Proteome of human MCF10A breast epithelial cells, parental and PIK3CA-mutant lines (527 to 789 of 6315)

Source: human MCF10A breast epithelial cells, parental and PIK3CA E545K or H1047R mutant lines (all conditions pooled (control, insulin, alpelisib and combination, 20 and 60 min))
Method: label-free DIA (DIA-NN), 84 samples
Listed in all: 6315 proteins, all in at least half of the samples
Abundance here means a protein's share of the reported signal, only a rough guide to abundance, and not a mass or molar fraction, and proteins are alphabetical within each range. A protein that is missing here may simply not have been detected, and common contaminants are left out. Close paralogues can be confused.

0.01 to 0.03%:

| gene | accession | description |
| --- | --- | --- |
| ACADVL | P49748 | Very long-chain specific acyl-CoA dehydrogenase, mitochondrial |
| ACIN1 | Q9UKV3 | Apoptotic chromatin condensation inducer in the nucleus |
| ACLY | P53396 | ATP-citrate synthase |
| ACOT9 | Q9Y305 | Acyl-coenzyme A thioesterase 9, mitochondrial |
| ACSL3 | O95573 | Fatty acid CoA ligase Acsl3 |
| ACTR2 | P61160 | Actin-related protein 2 |
| ADAR | P55265 | Double-stranded RNA-specific adenosine deaminase |
| AHCY | P23526 | Adenosylhomocysteinase |
| AIFM1 | O95831 | Apoptosis-inducing factor 1, mitochondrial |
| AK4 | P27144 | Adenylate kinase 4, mitochondrial |
| ALCAM | Q13740 | CD166 antigen |
| ALDH18A1 | P54886 | Delta-1-pyrroline-5-carboxylate synthase |
| ANP32A | P39687 | Acidic leucine-rich nuclear phosphoprotein 32 family member A |
| AP2B1 | P63010 | AP-2 complex subunit beta |
| AP2M1 | Q96CW1 | AP-2 complex subunit mu |
| AP2S1 | P53680 | AP-2 complex subunit sigma |
| AP3B1 | O00203 | AP-3 complex subunit beta-1 |
| ARF4 | P18085 | ADP-ribosylation factor 4 |
| ARF6 | P62330 | ADP-ribosylation factor 6 |
| ARHGDIA | P52565 | Rho GDP-dissociation inhibitor 1 |
| ARL8B | Q9NVJ2 | ADP-ribosylation factor-like protein 8B |
| ARPC2 | O15144 | Actin-related protein 2/3 complex subunit 2 |
| ARPC3 | O15145 | Actin-related protein 2/3 complex subunit 3 |
| ARPIN | Q7Z6K5 | Arpin |
| ASPH | Q12797 | Aspartyl/asparaginyl beta-hydroxylase |
| ATAD3A | Q9NVI7 | ATPase family AAA domain-containing protein 3A |
| ATL3 | Q6DD88 | Atlastin-3 |
| ATP2B4 | P23634 | Plasma membrane calcium-transporting ATPase 4 |
| ATP5F1E/ATP5F1EP2 | P56381 | ATP synthase F(1) complex subunit epsilon, mitochondrial |
| BASP1 | P80723 | Brain acid soluble protein 1 |
| BCLAF1 | Q9NYF8 | Bcl-2-associated transcription factor 1 |
| CALD1 | Q05682 | Caldesmon |
| CALU | O43852 | Calumenin |
| CAP1 | Q01518 | Adenylyl cyclase-associated protein 1 |
| CAPNS1 | P04632 | Calpain small subunit 1 |
| CAVIN2 | O95810 | Caveolae-associated protein 2 |
| CBX3 | Q13185 | Chromobox protein homolog 3 |
| CD109 | Q6YHK3 | CD109 antigen |
| CDC42 | P60953 | Cell division control protein 42 homolog |
| CHCHD3 | Q9NX63 | MICOS complex subunit MIC19 |
| CKAP4 | Q07065 | Cytoskeleton-associated protein 4 |
| CNN2 | Q99439 | Calponin-2 |
| COPA | P53621 | Coatomer subunit alpha |
| COX17 | Q14061 | Cytochrome c oxidase copper chaperone |
| CRYBG1 | Q9Y4K1 | Beta/gamma crystallin domain-containing protein 1 |
| CRYBG2 | Q8N1P7 | Beta/gamma crystallin domain-containing protein 2 |
| CTNNB1 | P35222 | Catenin beta-1 |
| CTSZ | Q9UBR2 | Cathepsin Z |
| CYB5A | P00167 | Cytochrome b5 |
| DAP3 | P51398 | Small ribosomal subunit protein mS29 |
| DARS1 | P14868 | Aspartate--tRNA ligase, cytoplasmic |
| DARS2 | Q6PI48 | Aspartate--tRNA ligase, mitochondrial |
| DAZAP1 | Q96EP5 | DAZ-associated protein 1 |
| DBN1 | Q16643 | Drebrin |
| DDOST | P39656 | Dolichyl-diphosphooligosaccharide--protein glycosyltransferase 48 kDa subunit |
| DEK | P35659 | Protein DEK |
| DHX15 | O43143 | ATP-dependent RNA helicase DHX15 |
| DIS3 | Q9Y2L1 | Exosome complex exonuclease RRP44 |
| DNAJA3 | Q96EY1 | DnaJ homolog subfamily A member 3, mitochondrial |
| DNAJB11 | Q9UBS4 | DnaJ homolog subfamily B member 11 |
| DNM1L | O00429 | Dynamin-1-like protein |
| DSTN | P60981 | Destrin |
| DYNLL1 | P63167 | Dynein light chain 1, cytoplasmic |
| EEF1B2 | P24534 | Elongation factor 1-beta |
| EFHD2 | Q96C19 | EF-hand domain-containing protein D2 |
| EGFR | P00533 | Epidermal growth factor receptor |
| EIF2S1 | P05198 | Eukaryotic translation initiation factor 2 subunit 1 |
| EIF2S3 | P41091 | Eukaryotic translation initiation factor 2 subunit 3 |
| EIF3E | P60228 | Eukaryotic translation initiation factor 3 subunit E |
| EIF4A3 | P38919 | Eukaryotic initiation factor 4A-III |
| ELAVL1 | Q15717 | ELAV-like protein 1 |
| EMD | P50402 | Emerin |
| EPHX1 | P07099 | Epoxide hydrolase 1 |
| EPS8L2 | Q9H6S3 | Epidermal growth factor receptor kinase substrate 8-like protein 2 |
| ERP29 | P30040 | Endoplasmic reticulum resident protein 29 |
| ERP44 | Q9BS26 | Endoplasmic reticulum resident protein 44 |
| ESYT1 | Q9BSJ8 | Extended synaptotagmin-1 |
| ETF1 | P62495 | Eukaryotic peptide chain release factor subunit 1 |
| EZR | P15311 | Ezrin |
| FAM162A | Q96A26 | Protein FAM162A |
| FAM83H | Q6ZRV2 | Protein FAM83H |
| FDFT1 | P37268 | Squalene synthase |
| FDPS | P14324 | Farnesyl pyrophosphate synthase |
| FDXR | P22570 | NADPH:adrenodoxin oxidoreductase, mitochondrial |
| FKBP5 | Q13451 | Peptidyl-prolyl cis-trans isomerase FKBP5 |
| FMNL2 | Q96PY5 | Formin-like protein 2 |
| FSCN1 | Q16658 | Fascin |
| FUBP1 | Q96AE4 | Far upstream element-binding protein 1 |
| G3BP1 | Q13283 | Ras GTPase-activating protein-binding protein 1 |
| GAR1 | Q9NY12 | H/ACA ribonucleoprotein complex subunit 1 |
| GDI2 | P50395 | Rab GDP dissociation inhibitor beta |
| GFM1 | Q96RP9 | Elongation factor G, mitochondrial |
| GLS | O94925 | Glutaminase kidney isoform, mitochondrial |
| GMFB | P60983 | Glia maturation factor beta |
| GRHPR | Q9UBQ7 | Glyoxylate reductase/hydroxypyruvate reductase |
| GTF2I | P78347 | General transcription factor II-I |
| H1-10 | Q92522 | Histone H1.10 |
| HDAC3 | O15379 | Histone deacetylase 3 |
| HDHD5 | Q9BXW7 | Haloacid dehalogenase-like hydrolase domain-containing 5 |
| HIRIP3 | Q9BW71 | HIRA-interacting protein 3 |
| HM13 | Q8TCT9 | Signal peptide peptidase |
| HMGB1 | P09429 | High mobility group protein B1 |
| HMGN1 | P05114 | Non-histone chromosomal protein HMG-14 |
| HNRNPUL1 | Q9BUJ2 | Heterogeneous nuclear ribonucleoprotein U-like protein 1 |
| HNRNPUL2 | Q1KMD3 | Heterogeneous nuclear ribonucleoprotein U-like protein 2 |
| HOMER2 | Q9NSB8 | Homer protein homolog 2 |
| HP1BP3 | Q5SSJ5 | Heterochromatin protein 1-binding protein 3 |
| HSD17B12 | Q53GQ0 | Very-long-chain 3-oxoacyl-CoA reductase |
| HYOU1 | Q9Y4L1 | Hypoxia up-regulated protein 1 |
| IARS1 | P41252 | Isoleucine--tRNA ligase, cytoplasmic |
| IDH3G | P51553 | Isocitrate dehydrogenase [NAD] subunit gamma, mitochondrial |
| ITGA3 | P26006 | Integrin alpha-3 |
| KARS1 | Q15046 | Lysine--tRNA ligase |
| KHSRP | Q92945 | Far upstream element-binding protein 2 |
| KPNB1 | Q14974 | Importin subunit beta-1 |
| KRAS | P01116 | GTPase KRas |
| LAMA3 | Q16787 | Laminin subunit alpha-3 |
| LAMB3 | Q13751 | Laminin subunit beta-3 |
| LCP1 | P13796 | Plastin-2 |
| LMAN1 | P49257 | Protein ERGIC-53 |
| LONP1 | P36776 | Lon protease homolog, mitochondrial |
| MAGOH | P61326 | Protein mago nashi homolog |
| MAPK1 | P28482 | Mitogen-activated protein kinase 1 |
| MARCKS | P29966 | Myristoylated alanine-rich C-kinase substrate |
| MDH1 | P40925 | Malate dehydrogenase, cytoplasmic |
| ME2 | P23368 | NAD-dependent malic enzyme, mitochondrial |
| MGST1 | P10620 | Microsomal glutathione S-transferase 1 |
| MRPL38 | Q96DV4 | Large ribosomal subunit protein mL38 |
| MRPL9 | Q9BYD2 | Large ribosomal subunit protein bL9m |
| MRPS2 | Q9Y399 | Small ribosomal subunit protein uS2m |
| MRPS34 | P82930 | Small ribosomal subunit protein mS34 |
| MRRF | Q96E11 | Ribosome-recycling factor, mitochondrial |
| MSLN | Q13421 | Mesothelin |
| MTCH2 | Q9Y6C9 | Mitochondrial carrier homolog 2 |
| MTERF4 | Q7Z6M4 | Transcription termination factor 4, mitochondrial |
| MYBBP1A | Q9BQG0 | Myb-binding protein 1A |
| MYDGF | Q969H8 | Myeloid-derived growth factor |
| MYL12B/MYL12A | O14950 | Myosin regulatory light chain 12B |
| MYO1C | O00159 | Unconventional myosin-Ic |
| NCLN | Q969V3 | BOS complex subunit NCLN |
| NDUFA5 | Q16718 | NADH dehydrogenase [ubiquinone] 1 alpha subcomplex subunit 5 |
| NDUFA8 | P51970 | NADH dehydrogenase [ubiquinone] 1 alpha subcomplex subunit 8 |
| NDUFAB1 | O14561 | Acyl carrier protein, mitochondrial |
| NDUFB11 | Q9NX14 | NADH dehydrogenase [ubiquinone] 1 beta subcomplex subunit 11, mitochondrial |
| NDUFB3 | O43676 | NADH dehydrogenase [ubiquinone] 1 beta subcomplex subunit 3 |
| NDUFB4 | O95168 | NADH dehydrogenase [ubiquinone] 1 beta subcomplex subunit 4 |
| NDUFS8 | O00217 | NADH dehydrogenase [ubiquinone] iron-sulfur protein 8, mitochondrial |
| NDUFV1 | P49821 | NADH dehydrogenase [ubiquinone] flavoprotein 1, mitochondrial |
| NIBAN2 | Q96TA1 | Protein Niban 2 |
| NOP58 | Q9Y2X3 | Nucleolar protein 58 |
| NPTN | Q9Y639 | Neuroplastin |
| NT5E | P21589 | 5'-nucleotidase |
| NUCKS1 | Q9H1E3 | Nuclear ubiquitous casein and cyclin-dependent kinase substrate 1 |
| OCIAD1 | Q9NX40 | OCIA domain-containing protein 1 |
| OXCT1 | P55809 | Succinyl-CoA:3-ketoacid coenzyme A transferase 1, mitochondrial |
| PABPC1 | P11940 | Polyadenylate-binding protein 1 |
| PABPN1 | Q86U42 | Polyadenylate-binding protein 2 |
| PARK7 | Q99497 | Parkinson disease protein 7 |
| PC | P11498 | Pyruvate carboxylase, mitochondrial |
| PDIA5 | Q14554 | Protein disulfide-isomerase A5 |
| PGAM1 | P18669 | Phosphoglycerate mutase 1 |
| PGAM5 | Q96HS1 | Serine/threonine-protein phosphatase PGAM5, mitochondrial |
| PGRMC2 | O15173 | Membrane-associated progesterone receptor component 2 |
| PITRM1 | Q5JRX3 | Presequence protease, mitochondrial |
| PLCB3 | Q01970 | 1-phosphatidylinositol 4,5-bisphosphate phosphodiesterase beta-3 |
| PLOD3 | O60568 | Multifunctional procollagen lysine hydroxylase and glycosyltransferase LH3 |
| PMPCA | Q10713 | Mitochondrial-processing peptidase subunit alpha |
| PNPT1 | Q8TCS8 | Polyribonucleotide nucleotidyltransferase 1, mitochondrial |
| POLD1 | P28340 | DNA polymerase delta catalytic subunit |
| PPA2 | Q9H2U2 | Inorganic pyrophosphatase 2, mitochondrial |
| PPP1CB | P62140 | Serine/threonine-protein phosphatase PP1-beta catalytic subunit |
| PRDX2 | P32119 | Peroxiredoxin-2 |
| PRDX4 | Q13162 | Peroxiredoxin-4 |
| PRKAR2A | P13861 | cAMP-dependent protein kinase type II-alpha regulatory subunit |
| PRMT1 | Q99873 | Protein arginine N-methyltransferase 1 |
| PRPF8 | Q6P2Q9 | Pre-mRNA-processing-splicing factor 8 |
| PSMA7 | O14818 | Proteasome subunit alpha type-7 |
| PSMB6 | P28072 | Proteasome subunit beta type-6 |
| PSMB7 | Q99436 | Proteasome subunit beta type-7 |
| PSME3 | P61289 | Proteasome activator complex subunit 3 |
| PTGFRN | Q9P2B2 | Prostaglandin F2 receptor negative regulator |
| PTK7 | Q13308 | Inactive tyrosine-protein kinase 7 |
| RAB18 | Q9NP72 | Ras-related protein Rab-18 |
| RAB2A | P61019 | Ras-related protein Rab-2A |
| RAB6A | P20340 | Ras-related protein Rab-6A |
| RAD23B | P54727 | UV excision repair protein RAD23 homolog B |
| RALB | P11234 | Ras-related protein Ral-B |
| RALY | Q9UKM9 | RNA-binding protein Raly |
| RANBP2 | P49792 | E3 SUMO-protein ligase RanBP2 |
| RBBP4 | Q09028 | Histone-binding protein RBBP4 |
| RBM14 | Q96PK6 | RNA-binding protein 14 |
| RBM39 | Q14498 | RNA-binding protein 39 |
| RCN1 | Q15293 | Reticulocalbin-1 |
| REEP5 | Q00765 | Receptor expression-enhancing protein 5 |
| RNPS1 | Q15287 | RNA-binding protein with serine-rich domain 1 |
| RPL34 | P49207 | Large ribosomal subunit protein eL34 |
| RPL39/RPL39P5 | P62891 | Large ribosomal subunit protein eL39 |
| RPS10 | P46783 | Small ribosomal subunit protein eS10 |
| RPS23 | P62266 | Small ribosomal subunit protein uS12 |
| RPS24 | P62847 | Small ribosomal subunit protein eS24 |
| RUVBL1 | Q9Y265 | RuvB-like 1 |
| S100A13 | Q99584 | Protein S100-A13 |
| SAP18 | O00422 | Histone deacetylase complex subunit SAP18 |
| SAR1B | Q9Y6B6 | Small COPII coat GTPase SAR1B |
| SCO1 | O75880 | Protein SCO1 homolog, mitochondrial |
| SDC4 | P31431 | Syndecan-4 |
| SDHB | P21912 | Succinate dehydrogenase [ubiquinone] iron-sulfur subunit, mitochondrial |
| SERBP1 | Q8NC51 | SERPINE1 mRNA-binding protein 1 |
| SF3B1 | O75533 | Splicing factor 3B subunit 1 |
| SF3B2 | Q13435 | Splicing factor 3B subunit 2 |
| SF3B3 | Q15393 | Splicing factor 3B subunit 3 |
| SLC25A1 | P53007 | Tricarboxylate transport protein, mitochondrial |
| SLC25A11 | Q02978 | Mitochondrial 2-oxoglutarate/malate carrier protein |
| SLC25A13 | Q9UJS0 | Electrogenic aspartate/glutamate antiporter SLC25A13, mitochondrial |
| SLC25A4 | P12235 | ADP/ATP translocase 1 |
| SNRNP200 | O75643 | U5 small nuclear ribonucleoprotein 200 kDa helicase |
| SNRPA | P09012 | U1 small nuclear ribonucleoprotein A |
| SNRPA1 | P09661 | U2 small nuclear ribonucleoprotein A' |
| SNRPD1 | P62314 | Small nuclear ribonucleoprotein Sm D1 |
| SOD1 | P00441 | Superoxide dismutase [Cu-Zn] |
| SPCS2 | Q15005 | Signal peptidase complex subunit 2 |
| SPCS3 | P61009 | Signal peptidase complex subunit 3 |
| SPTBN1 | Q01082 | Spectrin beta chain, non-erythrocytic 1 |
| SRP14 | P37108 | Signal recognition particle 14 kDa protein |
| SRP9 | P49458 | Signal recognition particle 9 kDa protein |
| SRSF9 | Q13242 | Serine/arginine-rich splicing factor 9 |
| SSB | P05455 | Lupus La protein |
| SSR4 | P51571 | Translocon-associated protein subunit delta |
| SSRP1 | Q08945 | FACT complex subunit SSRP1 |
| STIM1 | Q13586 | Stromal interaction molecule 1 |
| STIP1 | P31948 | Stress-induced-phosphoprotein 1 |
| STRAP | Q9Y3F4 | Serine-threonine kinase receptor-associated protein |
| STUB1 | Q9UNE7 | E3 ubiquitin-protein ligase CHIP |
| STX7 | O15400 | Syntaxin-7 |
| SUB1 | P53999 | Activated RNA polymerase II transcriptional coactivator p15 |
| SUCLG2 | Q96I99 | Succinate--CoA ligase [GDP-forming] subunit beta, mitochondrial |
| SUMO2 | P61956 | Small ubiquitin-related modifier 2 |
| TERF2 | Q15554 | Telomeric repeat-binding factor 2 |
| TFAM | Q00059 | Transcription factor A, mitochondrial |
| TFRC | P02786 | Transferrin receptor protein 1 |
| THRAP3 | Q9Y2W1 | Thyroid hormone receptor-associated protein 3 |
| TIMM21 | Q9BVV7 | Mitochondrial import inner membrane translocase subunit Tim21 |
| TM9SF3 | Q9HD45 | Transmembrane 9 superfamily member 3 |
| TMBIM1 | Q969X1 | Protein lifeguard 3 |
| TMCO1 | Q9UM00 | Calcium load-activated calcium channel |
| TMX1 | Q9H3N1 | Thioredoxin-related transmembrane protein 1 |
| TNPO1 | Q92973 | Transportin-1 |
| TPR | P12270 | Nucleoprotein TPR |
| TRA2B | P62995 | Transformer-2 protein homolog beta |
| TRMT10C | Q7L0Y3 | tRNA methyltransferase 10 homolog C |
| TSFM | P43897 | Elongation factor Ts, mitochondrial |
| TUBB6 | Q9BUF5 | Tubulin beta-6 chain |
| TUT4 | Q5TAX3 | Terminal uridylyltransferase 4 |
| TXNDC5 | Q8NBS9 | Thioredoxin domain-containing protein 5 |
| UBA1 | P22314 | Ubiquitin-like modifier-activating enzyme 1 |
| UBA2 | Q9UBT2 | SUMO-activating enzyme subunit 2 |
| UQCRB | P14927 | Cytochrome b-c1 complex subunit 7 |
| VAMP3 | Q15836 | Vesicle-associated membrane protein 3 |
| VAPA | Q9P0L0 | Vesicle-associated membrane protein-associated protein A |
| VTI1A | Q96AJ9 | Vesicle transport through interaction with t-SNAREs homolog 1A |
| WDR12 | Q9GZL7 | Ribosome biogenesis protein WDR12 |
| YBX3 | P16989 | Y-box-binding protein 3 |
| ZC3H18 | Q86VM9 | Zinc finger CCCH domain-containing protein 18 |